**Arabidopsis thaliana ALA5 Probable phospholipid-transporting ATPase 5**

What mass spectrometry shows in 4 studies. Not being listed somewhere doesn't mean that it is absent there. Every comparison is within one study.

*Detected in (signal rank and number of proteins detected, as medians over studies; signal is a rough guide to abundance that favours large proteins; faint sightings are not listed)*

• whole plant  no. 5600 of 10000 (1 study)
• root  no. 4900 of 7800 (2 studies, 4400 to 5500)

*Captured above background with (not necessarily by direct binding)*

• streptavidin pull-downs from roots of Arabidopsis thaliana seedlings fed biotin | CASP1-TurboID vs cytosolic TurboID | 6.4-fold (n=3)